FA 25:0

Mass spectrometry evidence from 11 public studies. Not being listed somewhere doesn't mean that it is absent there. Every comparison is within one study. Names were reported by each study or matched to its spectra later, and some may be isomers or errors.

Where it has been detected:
- ear skin (Mus musculus)	2 studies
- basal ganglia (Mus musculus)	2 studies
- cerebellum (Mus musculus)	2 studies
- cerebral cortex (Mus musculus)	2 studies
- hippocampus (Mus musculus)	2 studies
- hypothalamus (Mus musculus)	2 studies
- medulla (Mus musculus)	2 studies
- midbrain (Mus musculus)	2 studies
- olfactory bulb (Mus musculus)	2 studies
- pons (Mus musculus)	2 studies
- thalamus (Mus musculus)	2 studies
- whole body (Haemonchus contortus)	1 study
- feces (Homo sapiens)	1 study
- blood plasma (Homo sapiens)	1 study
- blood (Homo sapiens)	1 study
- adrenal gland (Mus musculus)	1 study
- brain (Mus musculus)	1 study
- brown adipose tissue (Mus musculus)	1 study
- feces (Mus musculus)	1 study
- kidney (Mus musculus)	1 study
- small intestine (Mus musculus)	1 study
- small intestine contents (Mus musculus)	1 study
- blood serum (Mus musculus)	1 study

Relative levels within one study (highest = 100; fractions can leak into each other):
- Mus musculus: pons 100, midbrain 87, thalamus 75, medulla 72, down to basal ganglia 43

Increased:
- high-cellulose purified diet vs low-fiber purified diet, both with anti-PD-1, in feces of female C57BL/6J mice bearing subcutaneous tumors: 1.8× (n=6)
- high-cellulose purified diet with 1.9% inulin vs low-fiber purified diet, both with anti-PD-1, in feces of female C57BL/6J mice bearing subcutaneous tumors: 2× (n=6)
- high-cellulose purified diet with 8% inulin vs low-fiber purified diet, both with anti-PD-1, in feces of female C57BL/6J mice bearing subcutaneous tumors: 1.6× (n=6)

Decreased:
- Spade vs wild type at 8 weeks, in ear skin of mice at 8 weeks of age: 1.8× (n=4)
- Spade vs wild type at 10 weeks, in ear skin of mice at 10 weeks of age: 4.4× (n=3)
- colorectal adenoma vs healthy controls, in human feces: 1.9× (n=30)
- Fads2 knockout vs wild type, in kidney of 8-10 week old male C57BL/6J mice: 1.7× (n=3)